== Rattus norvegicus Slc25a12 (Electrogenic aspartate/glutamate antiporter SLC25A12, mitochondrial) [F1LX07] ==

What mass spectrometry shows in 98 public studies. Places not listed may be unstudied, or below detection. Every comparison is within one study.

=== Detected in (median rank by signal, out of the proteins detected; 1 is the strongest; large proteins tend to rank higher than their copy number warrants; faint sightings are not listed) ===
left ventricle  no. 130 of 5400 (1 study)
medial amygdala  no. 150 of 4500 (1 study)
neocortex  no. 130 of 3300 (1 study)
right ventricle  no. 160 of 5300 (1 study)
left atrium  no. 180 of 5600 (1 study)
right atrium  no. 190 of 5700 (1 study)
nucleus accumbens  no. 200 of 5900 (2 studies, 160 to 240)
plantaris muscle  no. 98 of 1100 (1 study)
hippocampus  no. 200 of 4200 (10 studies, middle half 170 to 260)
brain  no. 180 of 3300 (5 studies, 140 to 440)
heart left ventricle  no. 180 of 3000 (6 studies, 140 to 300)
frontal cortex  no. 260 of 5800 (2 studies, 87 to 430)
medial prefrontal cortex  no. 230 of 4500 (1 study)
heart  no. 200 of 3200 (10 studies, middle half 170 to 240)
cochlea  no. 160 of 2000 (1 study)
cerebellum molecular layer  no. 260 of 5100 (1 study)
cerebellar white matter  no. 280 of 4900 (1 study)
spinal dorsal horn  no. 160 of 1700 (1 study)
gastrocnemius muscle  no. 83 of 400 (1 study)
tibialis anterior muscle  no. 110 of 640 (1 study)
cortical neurons  no. 240 of 3300 (2 studies, 180 to 310)
primary hepatocytes  no. 220 of 2200 (1 study)
spinal cord  no. 380 of 6200 (3 studies, 210 to 520)
lateral septum  no. 310 of 3800 (1 study)
trigeminal ganglion  no. 370 of 4800 (1 study)
neurointermediate lobe of pituitary  no. 520 of 7400 (2 studies, 330 to 720)
cardiomyocyte-neuron co-culture  no. 340 of 2500 (1 study)
submandibular gland  no. 520 of 4700 (1 study)
biotube graft  no. 310 of 1600 (1 study)
cultured neuronal cells  no. 710 of 6300 (1 study)
atrial cardiomyocytes  no. 600 of 4400 (1 study)
cardiomyocytes  no. 610 of 4200 (2 studies, 540 to 670)
skeletal muscle  no. 560 of 3400 (1 study)
kidney tubules  no. 810 of 5900 (1 study)
prostate  no. 660 of 3900 (1 study)
INS-1E cells  no. 890 of 6300 (2 studies, 760 to 1000)
INS-1 832/13 cells  no. 660 of 3200 (1 study)
INS-1 cells  no. 840 of 5000 (1 study)
R28 cells  no. 810 of 4200 (1 study)
glomerulus  no. 1000 of 6200 (1 study)
NR8383 cells  no. 1000 of 6000 (1 study)
liver  no. 810 of 3600 (8 studies, middle half 640 to 960)
PC12 cells  no. 810 of 3600 (1 study)
kidney  no. 1200 of 6200 (4 studies, 660 to 1700)
Sertoli cells  no. 1000 of 4400 (1 study)
thymus  no. 1100 of 3800 (1 study)
lung  no. 1900 of 7600 (2 studies, 1200 to 2600)
RCS cells  no. 1300 of 3400 (1 study)
astrocytes  no. 1400 of 3700 (1 study)
bone marrow mesenchymal stromal cells  no. 1900 of 7300 (1 study)
cardiac fibroblasts  no. 1200 of 2800 (1 study)
ovary  no. 1200 of 2400 (1 study)
colon  no. 1100 of 1800 (1 study)
oligodendrocyte precursor cells  no. 1500 of 3400 (1 study)
primitive heart tube  no. 2700 of 7100 (1 study)
spermatocytes  no. 2800 of 4300 (1 study)

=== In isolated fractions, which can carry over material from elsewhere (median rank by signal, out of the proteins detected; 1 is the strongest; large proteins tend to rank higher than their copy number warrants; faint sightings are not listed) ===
frontal cortex, synaptosomes  no. 49 of 6700 (1 study)
hippocampus, synaptosomes  no. 43 of 2100 (1 study)
striatum, membranes  no. 80 of 2400 (1 study)
right ventricle, mitochondria  no. 120 of 2500 (1 study)
heart, mitochondria  no. 70 of 790 (1 study)
forebrain, postsynaptic density lattice  no. 68 of 360 (1 study)
hippocampus, synaptoneurosomes  no. 240 of 3800 (1 study)
INS-1E cells, nucleus  no. 450 of 9300 (1 study)
L6 myoblasts, membranes  no. 420 of 6200 (1 study)
kidney, mitochondria  no. 160 of 810 (1 study)
INS-1E cells, membranes  no. 580 of 9300 (1 study)

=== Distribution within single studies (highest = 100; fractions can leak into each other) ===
left ventricle 100, right ventricle 79, left atrium 50, right atrium 45
skeletal muscle 100, kidney 27, lung 12, testis 2
brain 100, kidney 33, liver 30, testis 9
fractions of INS-1E cells: nucleus 100, membranes 51, whole 25, cytoplasm 1

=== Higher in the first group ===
angiotumoroid (tumor cells plus microvascular fragments) vs microvascular fragment spheroid — angiotumoroids of primary rat breast tumor cells co-cultured with adipose-derived microvascular fragments in low-attachment culture vs spheroids of rat adipose-derived microvascular fragments grown in low-attachment culture — 1.8× (n=4)
3 days of differentiation vs undifferentiated myoblasts — membrane-enriched fraction of rat L6 myoblast cell line differentiated into myotubes — 1.7× (n=3)
7-day myotubes vs undifferentiated myoblasts — membrane-enriched fraction of rat L6 myoblast cell line differentiated into myotubes — 2.2× (n=3)

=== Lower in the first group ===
Tbx18 transduction vs GFP transduction — neonatal rat ventricular myocytes in culture — 1.3× (n=5)

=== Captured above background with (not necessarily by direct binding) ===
Tent5a wild-type pull-down vs uninduced control pull-down — anti-HA pull-downs from rat INS-1E cells — quantified only in Tent5a WT (n=4)
catalytically inactive Tent5a M1 pull-down vs uninduced control pull-down — anti-HA pull-downs from rat INS-1E cells — quantified only in Tent5a M1 (n=4)
PDE2A2-mCherry pull-down vs mCherry alone — RFP-Trap pull-downs from neonatal rat ventricular myocytes — 2.3× (n=3)

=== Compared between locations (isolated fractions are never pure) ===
brain vs liver — Rattus norvegicus — 3.2× higher (n=3)
cardiac fibroblasts vs cardiomyocytes — Rattus norvegicus — 3× lower (n=3)
defect callus with scaffold vs contralateral bone, diabetic rats, 21 days — femoral bone tissue of rats — 1.5× lower (n=4)
cytoplasm vs total lysate — Rattus norvegicus INS-1E cells — 29× lower (n=3)
membrane fraction vs total lysate — Rattus norvegicus INS-1E cells — 1.6× higher (n=3)
nucleus vs total lysate — Rattus norvegicus INS-1E cells — 3.8× higher (n=3)
left atrium vs left ventricle — heart tissue of rats — 2× lower (n=3)
lung vs kidney — Rattus norvegicus — 2.2× lower (n=4)
right atrium vs right ventricle — heart tissue of rats — 1.7× lower (n=3)
leg muscle vs kidney — Rattus norvegicus — 4.1× higher (n=4)
testis vs kidney — Rattus norvegicus — 11× lower (n=4)
testis vs liver — Rattus norvegicus — 3.1× lower (n=3)